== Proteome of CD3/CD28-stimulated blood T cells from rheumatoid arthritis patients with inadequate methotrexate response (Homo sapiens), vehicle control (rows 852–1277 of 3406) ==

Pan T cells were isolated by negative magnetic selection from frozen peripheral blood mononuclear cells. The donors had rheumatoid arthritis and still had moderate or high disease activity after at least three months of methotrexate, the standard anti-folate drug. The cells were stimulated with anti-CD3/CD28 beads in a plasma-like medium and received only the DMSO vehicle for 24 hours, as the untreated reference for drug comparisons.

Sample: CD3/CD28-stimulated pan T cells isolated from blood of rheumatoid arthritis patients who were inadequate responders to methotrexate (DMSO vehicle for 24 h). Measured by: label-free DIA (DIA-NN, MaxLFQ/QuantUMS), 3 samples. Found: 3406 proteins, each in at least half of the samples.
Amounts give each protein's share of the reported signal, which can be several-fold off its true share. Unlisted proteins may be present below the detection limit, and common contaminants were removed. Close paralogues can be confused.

NAT10; 0.014%
CAPG; 0.013%
TMEM43; 0.013%
SEMA7A; 0.013%
CSDE1; 0.013%
MAPRE2; 0.013%
GZMA; 0.013%
MOB1A; 0.013%
GNLY; 0.013%
HM13; 0.013%
SCAMP2; 0.013%
TARDBP; 0.013%
EBNA1BP2; 0.013%
CAST; 0.013%
SMC3; 0.013%
FARSB; 0.013%
EHD3; 0.013%
TOR1AIP1; 0.013%
SH3BP1; 0.013%
SDHB; 0.013%
SLC7A5; 0.013%
SEC11A; 0.013%
STK10; 0.013%
SRRT; 0.013%
FARSA; 0.013%
THUMPD1; 0.013%
FH; 0.013%
SNRNP40; 0.013%
DHX38; 0.013%
SF3A1; 0.013%
TNFAIP8; 0.013%
APEH; 0.013%
EIF5B; 0.013%
MTA2; 0.013%
TOMM70; 0.013%
WAS; 0.013%
TMBIM1; 0.013%
ARL8A; 0.013%
PSMD4; 0.013%
NUP93; 0.013%
PRKCA; 0.013%
LHPP; 0.013%
KIF2A; 0.013%
LYAR; 0.013%
BAX; 0.013%
LMAN1; 0.013%
LCP2; 0.013%
STT3B; 0.013%
RCC1; 0.013%
DUT; 0.013%
NDUFA12; 0.013%
MMRN1; 0.013%
HSD17B4; 0.013%
CNP; 0.013%
AIMP1; 0.013%
TPP2; 0.013%
HSPB1; 0.013%
FUBP1; 0.013%
DDX1; 0.012%
ANXA7; 0.012%
STK24; 0.012%
TSR1; 0.012%
ARPC5; 0.012%
SLIRP; 0.012%
SNX6; 0.012%
COPG1; 0.012%
COPB2; 0.012%
SNX2; 0.012%
GSTO1; 0.012%
NIPSNAP1; 0.012%
CPNE3; 0.012%
CARS2; 0.012%
HUWE1; 0.012%
SLC25A1; 0.012%
PNN; 0.012%
IKZF3; 0.012%
USP5; 0.012%
EIF6; 0.012%
TMED9; 0.012%
ATP6V1E1; 0.012%
RBBP7; 0.012%
ANP32E; 0.012%
SERPING1; 0.012%
GTPBP4; 0.012%
IARS1; 0.012%
TSFM; 0.012%
EFTUD2; 0.012%
PSMB3; 0.012%
FYB1; 0.012%
SMARCA5; 0.012%
RCC2; 0.012%
SSR3; 0.012%
EML4; 0.012%
MARS1; 0.012%
ITGA6; 0.012%
PSMD7; 0.012%
MCM6; 0.012%
SEC61A1; 0.012%
RDH11; 0.012%
MAGOHB/MAGOH; 0.012%
PDHB; 0.012%
EML3; 0.012%
XRN2; 0.012%
STT3A; 0.012%
OXCT1; 0.012%
CYFIP2; 0.012%
YWHAQ; 0.012%
ADSS2; 0.012%
ACAP1; 0.012%
HLA-DRB1; 0.012%
SUPT6H; 0.012%
CD5; 0.012%
USP14; 0.012%
GALM; 0.012%
RANGAP1; 0.012%
RRP9; 0.012%
TRIM25; 0.012%
CAT; 0.012%
LASP1; 0.012%
PRPF40A; 0.012%
MACF1; 0.012%
ANXA3; 0.011%
TCEA1; 0.011%
RAB2A; 0.011%
HPRT1; 0.011%
ATP1B3; 0.011%
DDB1; 0.011%
ETFA; 0.011%
DDX19A; 0.011%
LETM1; 0.011%
DDX23; 0.011%
NOP2; 0.011%
RALA; 0.011%
MAP4; 0.011%
LSM6; 0.011%
NPEPPS; 0.011%
HOOK3; 0.011%
ADSL; 0.011%
BCLAF1; 0.011%
UBA2; 0.011%
NHP2; 0.011%
EIF3M; 0.011%
PRKCD; 0.011%
RAE1; 0.011%
VKORC1; 0.011%
APOBEC3G; 0.011%
AP2A1; 0.011%
CRYZ; 0.011%
TSNAX; 0.011%
FLOT1; 0.011%
NDUFB9; 0.011%
DEF6; 0.011%
EIF3E; 0.011%
PPP2R2A; 0.011%
CD82; 0.011%
RSL24D1; 0.011%
NUDCD1; 0.011%
CD151; 0.011%
VPS35; 0.011%
SH3KBP1; 0.011%
BIN2; 0.011%
AQR; 0.011%
ERAP2; 0.011%
SF3A2; 0.011%
GART; 0.011%
SERPINB6; 0.011%
SMNDC1; 0.011%
PABPN1; 0.011%
CPT1A; 0.011%
PGAM5; 0.011%
SRRM1; 0.011%
CYBA; 0.011%
C1QBP; 0.011%
ZMPSTE24; 0.011%
IPO7; 0.011%
ALDH9A1; 0.011%
TMA16; 0.011%
KPNA6; 0.011%
PES1; 0.011%
SPCS3; 0.011%
MTAP; 0.011%
ARGLU1; 0.011%
UBE2O; 0.011%
VBP1; 0.011%
NDUFV1; 0.011%
SRC; 0.011%
TMED7; 0.011%
CHLSN; 0.011%
BSG; 0.01%
WIPF1; 0.01%
SRP19; 0.01%
COMP; 0.01%
MYO1F; 0.01%
RFC4; 0.01%
FKBP5; 0.01%
TGFB1; 0.01%
SLC4A1; 0.01%
CBLB; 0.01%
CAD; 0.01%
CCAR2; 0.01%
HNRNPH2; 0.01%
SEC31A; 0.01%
CMTM5; 0.01%
PCNP; 0.01%
EEF1B2; 0.01%
DDX42; 0.01%
HEATR1; 0.01%
RPS6KA3; 0.01%
SATB1; 0.01%
YWHAE; 0.01%
PRG2; 0.01%
GZMK; 0.01%
SLC3A2; 0.01%
MTDH; 0.01%
PPP1CB; 0.01%
CSNK2A2; 0.01%
NIFK; 0.01%
APRT; 0.01%
TMX4; 0.01%
OAS2; 0.01%
GLIPR2; 0.01%
CHTOP; 0.01%
ADAM10; 0.01%
GFPT1; 0.01%
UNC45A; 0.01%
HAT1; 0.01%
PIK3CD; 0.01%
DYNLL1; 0.01%
CD40LG; 0.0099%
CDK6; 0.0099%
PLP2; 0.0099%
NSUN2; 0.0099%
ABCF2; 0.0099%
DOCK2; 0.0099%
M6PR; 0.0099%
SCAMP3; 0.0099%
QARS1; 0.0099%
SPCS1; 0.0098%
ECHDC1; 0.0098%
COLGALT1; 0.0098%
JUNB; 0.0098%
SLFN5; 0.0098%
CNBP; 0.0098%
METAP2; 0.0098%
MYO18A; 0.0098%
ACTA1; 0.0098%
GET4; 0.0098%
MTREX; 0.0097%
NCLN; 0.0097%
RPL36AL; 0.0097%
ALDH18A1; 0.0097%
GLS; 0.0097%
CPNE1; 0.0096%
NUP160; 0.0096%
POLR2A; 0.0096%
IDH3G; 0.0096%
MARK2; 0.0096%
KIF5B; 0.0096%
METTL16; 0.0096%
PPP1R18; 0.0096%
ATP6V1B2; 0.0096%
LIMA1; 0.0096%
MGST3; 0.0095%
XPO5; 0.0095%
PPA1; 0.0095%
SNX17; 0.0095%
PRKCSH; 0.0095%
PPAN; 0.0095%
GSTP1; 0.0095%
ERAP1; 0.0094%
SMU1; 0.0094%
CYFIP1; 0.0094%
ESD; 0.0094%
PPP2R1A; 0.0094%
TMX3; 0.0094%
VPS4B; 0.0094%
SRSF4; 0.0094%
DENR; 0.0093%
GNAS; 0.0093%
PEPD; 0.0093%
NUP210; 0.0093%
CBX5; 0.0093%
ARL8B; 0.0093%
ARHGAP25; 0.0093%
PDCD10; 0.0093%
SART3; 0.0093%
MAGED2; 0.0093%
WDR75; 0.0092%
CPSF3; 0.0092%
RANBP2; 0.0092%
COL1A1; 0.0092%
NIPSNAP3A; 0.0092%
NDUFA9; 0.0092%
MCM7; 0.0092%
F11R; 0.0092%
SEC24C; 0.0091%
NDUFS2; 0.0091%
ACIN1; 0.0091%
TXNL1; 0.0091%
SPOUT1; 0.0091%
ARFGEF1; 0.0091%
AIMP2; 0.0091%
NDUFA11; 0.0091%
OLFM4; 0.0091%
MTCH2; 0.0091%
PRPF6; 0.0091%
SRRM2; 0.0091%
TBL3; 0.0091%
CCR7; 0.0091%
CSNK2A1; 0.0091%
EPX; 0.0091%
UBE2V1; 0.0091%
PLBD1; 0.0091%
MESD; 0.0091%
SMAP2; 0.0091%
DPP3; 0.009%
PTPN1; 0.009%
AP1M1; 0.009%
PDHA1; 0.009%
MRPL9; 0.009%
EIF4G2; 0.009%
MYADM; 0.0089%
EIF2B1; 0.0089%
EHD4; 0.0089%
IDH3B; 0.0089%
CISD1; 0.0088%
SF3B6; 0.0088%
ARFGAP2; 0.0088%
DTYMK; 0.0088%
MMP8; 0.0088%
SAR1A; 0.0088%
APBB1IP; 0.0088%
SRPRA; 0.0088%
LYN; 0.0087%
SSR4; 0.0087%
POLD1; 0.0087%
USP7; 0.0087%
PSMB9; 0.0087%
STK26; 0.0087%
BYSL; 0.0087%
VPS26A; 0.0086%
MAGT1; 0.0086%
BLVRA; 0.0086%
DNM1L; 0.0086%
FAM120A; 0.0086%
SMAP; 0.0086%
CUL2; 0.0086%
MAPK1; 0.0086%
SNU13; 0.0086%
DLAT; 0.0086%
UNC13D; 0.0086%
AFG3L2; 0.0085%
CMAS; 0.0085%
SRP72; 0.0085%
ADRM1; 0.0085%
UHRF1; 0.0085%
KGD4; 0.0085%
DNTTIP2; 0.0085%
UPF1; 0.0085%
ATP6V1H; 0.0085%
TM9SF2; 0.0085%
MRPL11; 0.0085%
EMD; 0.0085%
MYLK; 0.0085%
GPX4; 0.0085%
DRG1; 0.0084%
CKAP5; 0.0084%
GATAD2A; 0.0084%
EDC4; 0.0084%
NSF; 0.0084%
ECHS1; 0.0084%
CPOX; 0.0084%
AHCYL1; 0.0084%
LSM14A; 0.0084%
LRRC59; 0.0084%
ZNF706; 0.0084%
DDX46; 0.0083%
SLTM; 0.0083%
MAP2K1; 0.0083%
DCTN4; 0.0083%
RPS12; 0.0083%
DOCK10; 0.0083%
PKLR; 0.0083%
SEC23B; 0.0083%
IWS1; 0.0083%
CORO1C; 0.0083%
BLMH; 0.0083%
XPNPEP1; 0.0082%
PRPSAP2; 0.0082%
DPYSL2; 0.0082%
SLC1A5; 0.0082%
APOL2; 0.0082%
NECAP2; 0.0082%
NDUFA10; 0.0082%
CD2AP; 0.0082%
KRR1; 0.0082%
TSPYL1; 0.0082%
CYC1; 0.0082%
DAXX; 0.0082%
PGM1; 0.0081%
YTHDF2; 0.0081%
RAB27B; 0.0081%
ARPC3; 0.0081%
GMPS; 0.0081%
LRBA; 0.0081%
CHMP4A; 0.0081%
TM9SF3; 0.0081%
ICOS; 0.0081%
IARS2; 0.0081%
PSMD9; 0.008%
PAK2; 0.008%
CAMK2D; 0.008%
PLGRKT; 0.008%
ARL6IP1; 0.008%
SAFB; 0.008%
KPNA1; 0.008%
WDR43; 0.008%
PPP5C; 0.008%
IDH1; 0.008%
DNPEP; 0.008%
TOMM40; 0.008%
VAPA; 0.008%
STK4; 0.008%
NGDN; 0.0079%
ADD1; 0.0079%
OXSR1; 0.0079%